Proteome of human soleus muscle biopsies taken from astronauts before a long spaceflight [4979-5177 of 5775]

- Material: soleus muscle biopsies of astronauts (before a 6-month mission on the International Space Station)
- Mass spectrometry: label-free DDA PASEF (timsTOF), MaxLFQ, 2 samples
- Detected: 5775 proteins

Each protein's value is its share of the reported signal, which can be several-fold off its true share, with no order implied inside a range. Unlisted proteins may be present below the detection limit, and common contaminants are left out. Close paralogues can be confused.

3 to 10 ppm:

| gene name | protein |
| --- | --- |
| ANKHD1 | Ankyrin repeat and KH domain-containing protein 1 |
| ANKRD28 | Serine/threonine-protein phosphatase 6 regulatory ankyrin repeat subunit A |
| ARPIN | Arpin |
| ATG13 | Autophagy-related protein 13 |
| ATG2A | Autophagy-related protein 2 homolog A |
| ATP11A | Phospholipid-transporting ATPase IH |
| ATP6V1C1 | V-type proton ATPase subunit C 1 |
| AXL | Tyrosine-protein kinase receptor UFO |
| BAG4 | BAG family molecular chaperone regulator 4 |
| CCDC134 | Coiled-coil domain-containing protein 134 |
| CD63 | CD63 antigen |
| CDK6 | Cyclin-dependent kinase 6 |
| CHAD | Chondroadherin |
| COL16A1 | Collagen alpha-1(XVI) chain |
| DNAJA1 | DnaJ homolog subfamily A member 1 |
| EIF1AD | Probable RNA-binding protein EIF1AD |
| ELOA | Elongin-A |
| FAT1 | Protocadherin Fat 1 |
| FBXO3 | F-box only protein 3 |
| FEZ2 | Fasciculation and elongation protein zeta-2 |
| FHL2 | Four and a half LIM domains protein 2 |
| FLAD1 | FAD synthase |
| FOXK1 | Forkhead box protein K1 |
| GFM2 | Ribosome-releasing factor 2, mitochondrial |
| GNG12 | Guanine nucleotide-binding protein G(I)/G(S)/G(O) subunit gamma-12 |
| GPR107 | Protein GPR107 |
| HSPH1 | Heat shock protein 105 kDa |
| IFT81 | Intraflagellar transport protein 81 homolog |
| LMF2 | Lipase maturation factor 2 |
| LTBP4 | Latent-transforming growth factor beta-binding protein 4 |
| MNS1 | Meiosis-specific nuclear structural protein 1 |
| MRPL20 | Large ribosomal subunit protein bL20m |
| MSTO1 | Protein misato homolog 1 |
| NAPG | Gamma-soluble NSF attachment protein |
| NCK2 | Cytoplasmic protein NCK2 |
| NEK1 | Serine/threonine-protein kinase Nek1 |
| NMNAT1 | Nicotinamide/nicotinic acid mononucleotide adenylyltransferase 1 |
| OAT | Ornithine aminotransferase, mitochondrial |
| ORC2 | Origin recognition complex subunit 2 |
| OXNAD1 | Oxidoreductase NAD-binding domain-containing protein 1 |
| PACS2 | Phosphofurin acidic cluster sorting protein 2 |
| PDS5B | Sister chromatid cohesion protein PDS5 homolog B |
| PLIN1 | Perilipin-1 |
| PLOD3 | Multifunctional procollagen lysine hydroxylase and glycosyltransferase LH3 |
| POLR1F | DNA-directed RNA polymerase I subunit RPA43 |
| PPID | Peptidyl-prolyl cis-trans isomerase D |
| PPP2R5E | Serine/threonine-protein phosphatase 2A 56 kDa regulatory subunit epsilon isoform |
| PQBP1 | Polyglutamine-binding protein 1 |
| PSMG3 | Proteasome assembly chaperone 3 |
| PYM1 | Partner of Y14 and mago |
| RAE1 | mRNA export factor RAE1 |
| RBM4B/RBM4 | RNA-binding protein 4B |
| RC3H1 | Roquin-1 |
| RCC1 | Regulator of chromosome condensation |
| RUVBL1 | RuvB-like 1 |
| SAP18 | Histone deacetylase complex subunit SAP18 |
| SERPINB13 | Serpin B13 |
| SIPA1L3 | Signal-induced proliferation-associated 1-like protein 3 |
| SNF8 | Vacuolar-sorting protein SNF8 |
| SRRT | Serrate RNA effector molecule homolog |
| STEAP3 | Metalloreductase STEAP3 |
| TMX2 | Thioredoxin-related transmembrane protein 2 |
| TRAPPC11 | Trafficking protein particle complex subunit 11 |
| TRMT6 | tRNA (adenine(58)-N(1))-methyltransferase non-catalytic subunit TRM6 |
| UBA2 | SUMO-activating enzyme subunit 2 |
| VMA12 | Vacuolar ATPase assembly protein VMA12 |
| YPEL5 | Protein yippee-like 5 |
| ZC3H7A | Zinc finger CCCH domain-containing protein 7A |
| ZHX3 | Zinc fingers and homeoboxes protein 3 |
| ZNF800 | Zinc finger protein 800 |

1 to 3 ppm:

| gene | description |
| --- | --- |
| ACLY | ATP-citrate synthase |
| ADK | Adenosine kinase |
| ADSS2 | Adenylosuccinate synthetase isozyme 2 |
| AEBP1 | Adipocyte enhancer-binding protein 1 |
| AFTPH | Aftiphilin |
| AK6 | Adenylate kinase isoenzyme 6 |
| ANLN | Anillin |
| ANP32B | Acidic leucine-rich nuclear phosphoprotein 32 family member B |
| AP2S1 | AP-2 complex subunit sigma |
| ARL2 | ADP-ribosylation factor-like protein 2 |
| ARL6IP4 | ADP-ribosylation factor-like protein 6-interacting protein 4 |
| ARMC10 | Armadillo repeat-containing protein 10 |
| ASB1 | Ankyrin repeat and SOCS box protein 1 |
| ASCC1 | Activating signal cointegrator 1 complex subunit 1 |
| BCAR1 | Breast cancer anti-estrogen resistance protein 1 |
| BID | BH3-interacting domain death agonist |
| C2CD5 | C2 domain-containing protein 5 |
| CBLL1 | E3 ubiquitin-protein ligase Hakai |
| CDKN1B | Cyclin-dependent kinase inhibitor 1B |
| CENPB | Major centromere autoantigen B |
| CENPH | Centromere protein H |
| CIAO1 | Probable cytosolic iron-sulfur protein assembly protein CIAO1 |
| CNOT4 | CCR4-NOT transcription complex subunit 4 |
| COMMD2 | COMM domain-containing protein 2 |
| COPZ1 | Coatomer subunit zeta-1 |
| CRELD2 | Protein disulfide isomerase CRELD2 |
| CTSC | Dipeptidyl peptidase 1 |
| CYB5R4 | Cytochrome b5 reductase 4 |
| CYFIP2 | Cytoplasmic FMR1-interacting protein 2 |
| DDB2 | DNA damage-binding protein 2 |
| DERPC | Decreased expression in renal and prostate cancer protein |
| DOCK10 | Dedicator of cytokinesis protein 10 |
| DUS1L | tRNA-dihydrouridine(16/17) synthase [NAD(P)(+)]-like |
| EEF2K | Eukaryotic elongation factor 2 kinase |
| EIF4A3 | Eukaryotic initiation factor 4A-III |
| EIF4EBP1 | Eukaryotic translation initiation factor 4E-binding protein 1 |
| EMILIN1 | EMILIN-1 |
| ETF1 | Eukaryotic peptide chain release factor subunit 1 |
| EXOC6B | Exocyst complex component 6B |
| FAM210B | Protein FAM210B, mitochondrial |
| FARP1 | FERM, ARHGEF and pleckstrin domain-containing protein 1 |
| FKBP2 | Peptidyl-prolyl cis-trans isomerase FKBP2 |
| FMR1 | Fragile X messenger ribonucleoprotein 1 |
| FN1 | Fibronectin |
| GEMIN8 | Gem-associated protein 8 |
| GIMAP4 | GTPase IMAP family member 4 |
| GIT2 | ARF GTPase-activating protein GIT2 |
| GLUL | Glutamine synthetase |
| GNAI3 | Guanine nucleotide-binding protein G(i) subunit alpha-3 |
| GTF2H4 | General transcription factor IIH subunit 4 |
| HAUS2 | HAUS augmin-like complex subunit 2 |
| HIVEP2 | Transcription factor HIVEP2 |
| HMGCS1 | Hydroxymethylglutaryl-CoA synthase, cytoplasmic |
| HSPBP1 | Hsp70-binding protein 1 |
| IL17D | Interleukin-17D |
| IL6ST | Interleukin-6 receptor subunit beta |
| INTS6 | Integrator complex subunit 6 |
| ITGB2 | Integrin beta-2 |
| KDM6A | Lysine-specific demethylase 6A |
| KDR | Vascular endothelial growth factor receptor 2 |
| KIF13A | Kinesin-like protein KIF13A |
| KIF2A | Kinesin-like protein KIF2A |
| LCMT2 | tRNA wybutosine-synthesizing protein 4 |
| MAGT1 | Dolichyl-diphosphooligosaccharide--protein glycosyltransferase subunit MAGT1 |
| MAP2K4 | Dual specificity mitogen-activated protein kinase kinase 4 |
| MCM2 | DNA replication licensing factor MCM2 |
| MED9 | Mediator of RNA polymerase II transcription subunit 9 |
| MFGE8 | Lactadherin |
| MRPL33 | Large ribosomal subunit protein bL33m |
| NAA38 | N-alpha-acetyltransferase 38, NatC auxiliary subunit |
| NCOR1 | Nuclear receptor corepressor 1 |
| NDEL1 | Nuclear distribution protein nudE-like 1 |
| NEMF | Ribosome quality control complex subunit NEMF |
| NME3 | Nucleoside diphosphate kinase 3 |
| NPC1 | NPC intracellular cholesterol transporter 1 |
| NPTN | Neuroplastin |
| NUB1 | NEDD8 ultimate buster 1 |
| NUDT16 | U8 snoRNA-decapping enzyme |
| ORC5 | Origin recognition complex subunit 5 |
| PDCD4 | Programmed cell death protein 4 |
| PDCL | Phosducin-like protein |
| PDE4D | 3',5'-cyclic-AMP phosphodiesterase 4D |
| PHYKPL | 5-phosphohydroxy-L-lysine phospho-lyase |
| PLCD3 | 1-phosphatidylinositol 4,5-bisphosphate phosphodiesterase delta-3 |
| PLSCR1 | Phospholipid scramblase 1 |
| POGLUT2 | Protein O-glucosyltransferase 2 |
| PPFIBP1 | Liprin-beta-1 |
| PYCR1 | Pyrroline-5-carboxylate reductase 1, mitochondrial |
| R3HDM1 | R3H domain-containing protein 1 |
| RABL3 | Rab-like protein 3 |
| RARRES2 | Retinoic acid receptor responder protein 2 |
| RBMS1 | RNA-binding motif, single-stranded-interacting protein 1 |
| RCHY1 | RING finger and CHY zinc finger domain-containing protein 1 |
| RIN3 | Ras and Rab interactor 3 |
| RNF14 | E3 ubiquitin-protein ligase RNF14 |
| RPP30 | Ribonuclease P protein subunit p30 |
| RPS6KA1 | Ribosomal protein S6 kinase alpha-1 |
| RRBP1 | Ribosome-binding protein 1 |
| SBF2 | Myotubularin-related protein 13 |
| SCLY | Selenocysteine lyase |
| SDC4 | Syndecan-4 |
| SEC24C | Protein transport protein Sec24C |
| SENP6 | Sentrin-specific protease 6 |
| SF3A1 | Splicing factor 3A subunit 1 |
| SF3B6 | Splicing factor 3B subunit 6 |
| STAM | Signal transducing adapter molecule 1 |
| STK10 | Serine/threonine-protein kinase 10 |
| TARDBP | TAR DNA-binding protein 43 |
| TBC1D16 | TBC1 domain family member 16 |
| TBC1D8 | TBC1 domain family member 8 |
| TCEA1 | Transcription elongation factor A protein 1 |
| TCEAL3/TCEAL6/TCEAL5 | Transcription elongation factor A protein-like 3 |
| TCEAL9 | Transcription elongation factor A protein-like 9 |
| TMX1 | Thioredoxin-related transmembrane protein 1 |
| TRPV2 | Transient receptor potential cation channel subfamily V member 2 |
| UBAP1 | Ubiquitin-associated protein 1 |
| UBE2A | Ubiquitin-conjugating enzyme E2 A |
| UBTF | Nucleolar transcription factor 1 |
| UBXN6 | UBX domain-containing protein 6 |
| UTP14A | U3 small nucleolar RNA-associated protein 14 homolog A |
| VAV2 | Guanine nucleotide exchange factor VAV2 |
| VPS54 | Vacuolar protein sorting-associated protein 54 |
| VSIR | V-type immunoglobulin domain-containing suppressor of T-cell activation |
| WASL | Actin nucleation-promoting factor WASL |
| WDR18 | WD repeat-containing protein 18 |
| WDR74 | WD repeat-containing protein 74 |
| ZC3H14 | Zinc finger CCCH domain-containing protein 14 |
| ZC3H7B | Zinc finger CCCH domain-containing protein 7B |
| ZFHX3 | Zinc finger homeobox protein 3 |